Saccharomyces cerevisiae Protein HBT1 (HBT1)

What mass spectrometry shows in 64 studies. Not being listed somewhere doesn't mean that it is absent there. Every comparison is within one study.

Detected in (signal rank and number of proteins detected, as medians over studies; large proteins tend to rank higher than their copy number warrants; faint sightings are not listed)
- colonies  no. 120 of 2500 (1 study)
- yeast bread (Triticum aestivum with Saccharomyces cerevisiae)  no. 120 of 1400 (1 study)
- meiotic cells  no. 300 of 2600 (1 study)
- cultured cells  no. 920 of 3300 (41 studies, middle half 400 to 1700)

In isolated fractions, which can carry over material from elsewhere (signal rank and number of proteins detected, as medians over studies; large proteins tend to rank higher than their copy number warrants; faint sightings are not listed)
- cultured cells, vacuoles  no. 240 of 1200 (2 studies, 220 to 260)

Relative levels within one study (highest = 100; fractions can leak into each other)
- fractions of cultured cells: ER membranes, Rtn1 immunoisolation 100, crude membranes 48, whole 28, carbonate-washed membranes 14
- fractions of cultured cells: 30 kDa filter retentate 100, 50 kDa filter retentate 35, 100 kDa filter retentate 11

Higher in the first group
- stationary phase vs logarithmic phase, both in YPD medium [Saccharomyces cerevisiae cells]: quantified only in YPD stationary (n=2)
- tunicamycin (4 h) vs untreated, in rpn4 deletion cells [wild-type Saccharomyces cerevisiae cells grown in SCD medium]: quantified only in rpn4 tunicamycin 4 h (n=4)
- 42 °C for 30 min vs 25 °C [Saccharomyces cerevisiae cultures (total lysate)]: 140x (n=3)
- NatA knockout vs wild type, both grown on glycerol [BY4741 yeast cells]: 2.4x (n=3)
- heat stress 37 °C for 30 min vs 25 °C, both with bortezomib [Saccharomyces cerevisiae cells in culture, treated with bortezomib]: quantified only in 37 °C (n=3)
- ups1Δ vs wild type [Saccharomyces cerevisiae cells grown in synthetic complete glucose medium]: 3.9x (n=4)
- 37 °C for 60 min vs 25 °C, wild type [Saccharomyces cerevisiae cells]: quantified only in WT pellet 37C (n=3)
- 2 h glycerol at 37°C vs glucose, wild type [Saccharomyces cerevisiae BY4741 cells]: 19x (n=4)
- desiccated and rehydrated soluble fraction vs total lysate [clarified lysate of Saccharomyces cerevisiae BY4742 cells from log-phase culture]: 2x (n=3)
- 2 ug/ml tunicamycin (3 h) vs untreated [whole-cell homogenate of Saccharomyces cerevisiae (strain SSY122) cells grown in SCD medium]: quantified only in tunicamycin (n=3)
- ethanol vs glucose as carbon source, wild type [Saccharomyces cerevisiae cells]: 41x (n=4)
- PSD1 overexpression import stress vs no stress [whole-cell lysates of W303 yeast expressing V5-Pdr3]: 1.6x (n=3)
- glucose starvation in SC medium for 20 h vs exponential growth in glucose medium [haploid Saccharomyces cerevisiae cells grown in SCD medium]: 3x (n=4)
- prior heat shock vs no heat shock, 1 h glucose starvation [haploid Saccharomyces cerevisiae cells grown in SCD medium]: 2.7x (n=4)
- prior heat shock vs no heat shock, 20 h glucose starvation [haploid Saccharomyces cerevisiae cells grown in SCD medium]: 4.4x (n=4)
- 37 °C vs 23 °C in wild type [mitochondria isolated from Saccharomyces cerevisiae YPH499 cells]: 2.8x (n=4)
- strain YSy764 vs wild-type BY4741, both in SC medium [Saccharomyces cerevisiae cells]: 1.6x (n=3)

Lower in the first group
- psr1 psr2 double deletion vs wild type [Saccharomyces cerevisiae P1 strain colonies grown 4 days on GMA medium]: 1.6x (n=3)
- two-compartment scale-down system with glucose gradients vs single well-mixed chemostat [glucose-limited chemostat cultures of Saccharomyces cerevisiae CEN.PK113-7D]: 3.3x (n=18)
- Zeocin vs untreated, in wild-type cells [whole-cell extract of alpha-factor G1-arrested Saccharomyces cerevisiae cells]: 1.5x (n=3)
- Zeocin vs untreated, in arp8 deletion cells [whole-cell extract of alpha-factor G1-arrested Saccharomyces cerevisiae cells]: 1.6x (n=3)
- Zeocin vs untreated, in nhp6a nhp6b double deletion cells [whole-cell extract of alpha-factor G1-arrested Saccharomyces cerevisiae cells]: 1.8x (n=3)
- Hsf1 depletion with Msn2/Msn4 deletion vs wild type, at 37 °C for 60 min [Saccharomyces cerevisiae cells]: quantified only in WT pellet 37C (n=3)
- Hsf1 depletion with Msn2/Msn4 deletion vs control strain, at 37 °C for 30 min [Saccharomyces cerevisiae anchor-away strain cells]: quantified only in Control 37C (n=3)
- 30 min recovery vs YPE growth, wild type [Saccharomyces cerevisiae cells]: 3.4x (n=3)
- 2 h recovery vs YPE growth, wild type [Saccharomyces cerevisiae cells]: 9.5x (n=3)
- PMR1 deletion vs wild type [Saccharomyces cerevisiae cells grown on synthetic minimal glucose medium for 24 h]: 1.5x (n=3)
- pho81 deletion vs wild type, both under phosphate starvation [Saccharomyces cerevisiae W303-derived yeast cells]: 4.3x (n=3)
- atg13 pho81 double deletion vs wild type, both under phosphate starvation [Saccharomyces cerevisiae W303-derived yeast cells]: 3.7x (n=3)
- atg13 deletion vs wild type, both under nitrogen starvation [Saccharomyces cerevisiae W303-derived yeast cells]: 4.5x (n=3)
- atg13 pho81 double deletion vs wild type, both under nitrogen starvation [Saccharomyces cerevisiae W303-derived yeast cells]: 6.2x (n=3)
- Su9 presequence-Mge1 vs native Mge1, both under PSD1 overexpression stress [whole-cell lysates of W303 yeast expressing V5-Pdr3]: 1.7x (n=3)
- antimycin A vs no antimycin A, 20 h glucose starvation [haploid Saccharomyces cerevisiae cells grown in SCD medium]: 4.6x (n=4)

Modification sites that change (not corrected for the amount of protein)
- S1034 phosphorylation (Q07653): PKA inhibitor vs untreated, in exponential growth [Saccharomyces cerevisiae cells grown in SD medium]: 3.4x higher (n=3)
- S1034 phosphorylation (Q07653): nitrogen starvation vs exponential growth, wild type [Saccharomyces cerevisiae wild-type cells grown in synthetic dextrose complete medium]: 1.9x higher (n=6)
- S1034 phosphorylation (Q07653): starvation vs exponential growth [Saccharomyces cerevisiae BY4741 cells]: 5.1x higher (n=2)
- S1036 phosphorylation (Q07653): rim15 deletion vs wild type, both treated with rapamycin for 1 h [Saccharomyces cerevisiae cells grown in synthetic dextrose complete medium]: 3.6x lower (n=3)
- S1036 phosphorylation (Q07653): 8 days of starvation vs exponential growth, both untreated [Saccharomyces cerevisiae cells grown in SD medium]: 34x higher (n=3)
- S1036 phosphorylation (Q07653): nitrogen starvation vs exponential growth, wild type [Saccharomyces cerevisiae wild-type cells grown in synthetic dextrose complete medium]: 1.8x higher (n=6)
- S113 phosphorylation (Q07653): PKA inhibitor vs untreated, in exponential growth [Saccharomyces cerevisiae cells grown in SD medium]: 6.5x higher (n=3)
- S113 phosphorylation (Q07653): 8 days of starvation vs exponential growth, both untreated [Saccharomyces cerevisiae cells grown in SD medium]: 7x higher (n=3)
- S146 phosphorylation (Q07653): 8 days of starvation vs exponential growth, both untreated [Saccharomyces cerevisiae cells grown in SD medium]: quantified only in day 8 untreated (n=3)
- S174 phosphorylation (Q07653): 8 days of starvation vs exponential growth, both untreated [Saccharomyces cerevisiae cells grown in SD medium]: quantified only in day 8 untreated (n=3)
- S182 phosphorylation (Q07653): 8 days of starvation vs exponential growth, both untreated [Saccharomyces cerevisiae cells grown in SD medium]: quantified only in day 8 untreated (n=3)
- S218 phosphorylation (Q07653): nitrogen starvation vs exponential growth, wild type [Saccharomyces cerevisiae wild-type cells grown in synthetic dextrose complete medium]: 2.2x higher (n=6)
- S301 phosphorylation (Q07653): PKA inhibitor vs untreated, under heat shock [Saccharomyces cerevisiae cells grown in SD medium]: 4.7x higher (n=3)
- S303 phosphorylation (Q07653): PKA inhibitor vs untreated, in exponential growth [Saccharomyces cerevisiae cells grown in SD medium]: 4.9x higher (n=3)
- S303 phosphorylation (Q07653): PKA inhibitor vs untreated, under heat shock [Saccharomyces cerevisiae cells grown in SD medium]: 5.6x higher (n=3)
- S303 phosphorylation (Q07653): 8 days of starvation vs exponential growth, both untreated [Saccharomyces cerevisiae cells grown in SD medium]: 27x higher (n=3)
- S303 phosphorylation (Q07653): heat shock vs exponential growth, both untreated [Saccharomyces cerevisiae cells grown in SD medium]: 3.9x higher (n=3)
- S303 phosphorylation (Q07653): nitrogen starvation vs exponential growth, wild type [Saccharomyces cerevisiae wild-type cells grown in synthetic dextrose complete medium]: 1.8x higher (n=6)
- S303 phosphorylation (Q07653): starvation vs exponential growth [Saccharomyces cerevisiae BY4741 cells]: 40x higher (n=2)
- S311 phosphorylation (Q07653): 8 days of starvation vs exponential growth, both untreated [Saccharomyces cerevisiae cells grown in SD medium]: quantified only in day 8 untreated (n=3)
- S33 phosphorylation (Q07653): nitrogen starvation vs exponential growth, wild type [Saccharomyces cerevisiae wild-type cells grown in synthetic dextrose complete medium]: 1.6x higher (n=6)
- S363 phosphorylation (Q07653): rim15 deletion vs wild type, both treated with rapamycin for 1 h [Saccharomyces cerevisiae cells grown in synthetic dextrose complete medium]: 4.7x lower (n=3)
- S363 phosphorylation (Q07653): rapamycin for 1 h vs untreated, in npr1 deletion cells [Saccharomyces cerevisiae cells grown in synthetic dextrose complete medium]: 2.6x lower (n=3)
- S363 phosphorylation (Q07653): starvation vs exponential growth [Saccharomyces cerevisiae BY4741 cells]: 7.6x higher (n=2)
- S398 phosphorylation (Q07653): nitrogen starvation vs exponential growth, wild type [Saccharomyces cerevisiae wild-type cells grown in synthetic dextrose complete medium]: 2x higher (n=6)
- S41 phosphorylation (Q07653): starvation vs exponential growth [Saccharomyces cerevisiae BY4741 cells]: 6.5x higher (n=2)
- S423 phosphorylation (Q07653): 8 days of starvation vs exponential growth, both untreated [Saccharomyces cerevisiae cells grown in SD medium]: quantified only in day 8 untreated (n=3)
- S427 phosphorylation (Q07653): 8 days of starvation vs exponential growth, both untreated [Saccharomyces cerevisiae cells grown in SD medium]: quantified only in day 8 untreated (n=3)
- S43 phosphorylation (Q07653): 8 days of starvation vs exponential growth, both untreated [Saccharomyces cerevisiae cells grown in SD medium]: quantified only in day 8 untreated (n=3)
- S491 phosphorylation (Q07653): rapamycin for 1 h vs untreated, in npr1 deletion cells [Saccharomyces cerevisiae cells grown in synthetic dextrose complete medium]: 5.6x lower (n=3)
- S506 phosphorylation (Q07653): rapamycin for 1 h vs untreated, in npr1 deletion cells [Saccharomyces cerevisiae cells grown in synthetic dextrose complete medium]: 2.7x lower (n=3)
- S506 phosphorylation (Q07653): 8 days of starvation vs exponential growth, both untreated [Saccharomyces cerevisiae cells grown in SD medium]: quantified only in day 8 untreated (n=3)
- S506 phosphorylation (Q07653): nitrogen starvation vs exponential growth, wild type [Saccharomyces cerevisiae wild-type cells grown in synthetic dextrose complete medium]: 1.8x lower (n=6)
- S659 phosphorylation (Q07653): rapamycin for 1 h vs untreated, in npr1 deletion cells [Saccharomyces cerevisiae cells grown in synthetic dextrose complete medium]: 1.6x higher (n=3)
- S659 phosphorylation (Q07653): 8 days of starvation vs exponential growth, both untreated [Saccharomyces cerevisiae cells grown in SD medium]: 4x higher (n=3)
- S661 phosphorylation (Q07653): 8 days of starvation vs exponential growth, both untreated [Saccharomyces cerevisiae cells grown in SD medium]: quantified only in day 8 untreated (n=3)
- S661 phosphorylation (Q07653): nitrogen starvation vs exponential growth, wild type [Saccharomyces cerevisiae wild-type cells grown in synthetic dextrose complete medium]: 2.1x lower (n=6)
- S671 phosphorylation (Q07653): 8 days of starvation vs exponential growth, both untreated [Saccharomyces cerevisiae cells grown in SD medium]: 3.3x higher (n=3)
- S671 phosphorylation (Q07653): nitrogen starvation vs exponential growth, wild type [Saccharomyces cerevisiae wild-type cells grown in synthetic dextrose complete medium]: 1.9x higher (n=6)
- S688 phosphorylation (Q07653): 8 days of starvation vs exponential growth, both untreated [Saccharomyces cerevisiae cells grown in SD medium]: quantified only in day 8 untreated (n=3)
- S718 phosphorylation (Q07653): 8 days of starvation vs exponential growth, both untreated [Saccharomyces cerevisiae cells grown in SD medium]: quantified only in day 8 untreated (n=3)
- S768 phosphorylation (Q07653): nitrogen starvation vs exponential growth, wild type [Saccharomyces cerevisiae wild-type cells grown in synthetic dextrose complete medium]: 1.6x higher (n=6)
- S793 phosphorylation (Q07653): 8 days of starvation vs exponential growth, both untreated [Saccharomyces cerevisiae cells grown in SD medium]: quantified only in day 8 untreated (n=3)
- S824 phosphorylation (Q07653): PKA inhibitor vs untreated, in exponential growth [Saccharomyces cerevisiae cells grown in SD medium]: 4.1x higher (n=3)
- S824 phosphorylation (Q07653): 8 days of starvation vs exponential growth, both untreated [Saccharomyces cerevisiae cells grown in SD medium]: 6.4x higher (n=3)
- S850 phosphorylation (Q07653): 8 days of starvation vs exponential growth, both untreated [Saccharomyces cerevisiae cells grown in SD medium]: quantified only in day 8 untreated (n=3)
- S856 phosphorylation (Q07653): nitrogen starvation vs exponential growth, wild type [Saccharomyces cerevisiae wild-type cells grown in synthetic dextrose complete medium]: 1.7x higher (n=6)
- S857 phosphorylation (Q07653): rim15 deletion vs wild type, both treated with rapamycin for 1 h [Saccharomyces cerevisiae cells grown in synthetic dextrose complete medium]: 2.4x lower (n=3)
- S857 phosphorylation (Q07653): PKA inhibitor vs untreated, in exponential growth [Saccharomyces cerevisiae cells grown in SD medium]: 3.1x higher (n=3)
- S857 phosphorylation (Q07653): 8 days of starvation vs exponential growth, both untreated [Saccharomyces cerevisiae cells grown in SD medium]: 2.5x higher (n=3)
- S857 phosphorylation (Q07653): nitrogen starvation vs exponential growth, wild type [Saccharomyces cerevisiae wild-type cells grown in synthetic dextrose complete medium]: 1.8x higher (n=6)
- S857 phosphorylation (Q07653): starvation vs exponential growth [Saccharomyces cerevisiae BY4741 cells]: 10x higher (n=2)
- S943 phosphorylation (Q07653): starvation vs exponential growth [Saccharomyces cerevisiae BY4741 cells]: 9.4x higher (n=2)
- S956 phosphorylation (Q07653): 8 days of starvation vs exponential growth, both untreated [Saccharomyces cerevisiae cells grown in SD medium]: quantified only in day 8 untreated (n=3)
- S956 phosphorylation (Q07653): nitrogen starvation vs exponential growth, wild type [Saccharomyces cerevisiae wild-type cells grown in synthetic dextrose complete medium]: 1.9x higher (n=6)
- S956 phosphorylation (Q07653): starvation vs exponential growth [Saccharomyces cerevisiae BY4741 cells]: 86x higher (n=2)
- S959 phosphorylation (Q07653): rim15 deletion vs wild type, both treated with rapamycin for 1 h [Saccharomyces cerevisiae cells grown in synthetic dextrose complete medium]: 3.7x lower (n=3)
- S959 phosphorylation (Q07653): PKA inhibitor vs untreated, under heat shock [Saccharomyces cerevisiae cells grown in SD medium]: 6.6x higher (n=3)
- S959 phosphorylation (Q07653): 8 days of starvation vs exponential growth, both untreated [Saccharomyces cerevisiae cells grown in SD medium]: 4.6x higher (n=3)
- S959 phosphorylation (Q07653): starvation vs exponential growth [Saccharomyces cerevisiae BY4741 cells]: 20x higher (n=2)
- S962 phosphorylation (Q07653): PKA inhibitor vs untreated, under heat shock [Saccharomyces cerevisiae cells grown in SD medium]: 5.6x higher (n=3)
- S962 phosphorylation (Q07653): 8 days of starvation vs exponential growth, both untreated [Saccharomyces cerevisiae cells grown in SD medium]: 3.6x higher (n=3)
- S962 phosphorylation (Q07653): heat shock vs exponential growth, both untreated [Saccharomyces cerevisiae cells grown in SD medium]: 5.1x higher (n=3)
- S962 phosphorylation (Q07653): nitrogen starvation vs exponential growth, wild type [Saccharomyces cerevisiae wild-type cells grown in synthetic dextrose complete medium]: 2.7x higher (n=6)
- S962 phosphorylation (Q07653): starvation vs exponential growth [Saccharomyces cerevisiae BY4741 cells]: 11x higher (n=2)
- S979 phosphorylation (Q07653): 8 days of starvation vs exponential growth, both untreated [Saccharomyces cerevisiae cells grown in SD medium]: 18x higher (n=3)
- S979 phosphorylation (Q07653): heat shock vs exponential growth, both untreated [Saccharomyces cerevisiae cells grown in SD medium]: 3.3x lower (n=3)
- S990 phosphorylation (Q07653): nitrogen starvation vs exponential growth, wild type [Saccharomyces cerevisiae wild-type cells grown in synthetic dextrose complete medium]: 2.5x higher (n=6)
- S993 phosphorylation (Q07653): nitrogen starvation vs exponential growth, wild type [Saccharomyces cerevisiae wild-type cells grown in synthetic dextrose complete medium]: 1.6x higher (n=6)
- T1039 phosphorylation (Q07653): 8 days of starvation vs exponential growth, both untreated [Saccharomyces cerevisiae cells grown in SD medium]: quantified only in day 8 untreated (n=3)
- T230 phosphorylation (Q07653): 8 days of starvation vs exponential growth, both untreated [Saccharomyces cerevisiae cells grown in SD medium]: quantified only in day 8 untreated (n=3)
- T731 phosphorylation (Q07653): 8 days of starvation vs exponential growth, both untreated [Saccharomyces cerevisiae cells grown in SD medium]: quantified only in day 8 untreated (n=3)
- T731 phosphorylation (Q07653): starvation vs exponential growth [Saccharomyces cerevisiae BY4741 cells]: 3.2x higher (n=2)
- T997 phosphorylation (Q07653): 8 days of starvation vs exponential growth, both untreated [Saccharomyces cerevisiae cells grown in SD medium]: 96x higher (n=3)
- T997 phosphorylation (Q07653): starvation vs exponential growth [Saccharomyces cerevisiae BY4741 cells]: 20x higher (n=2)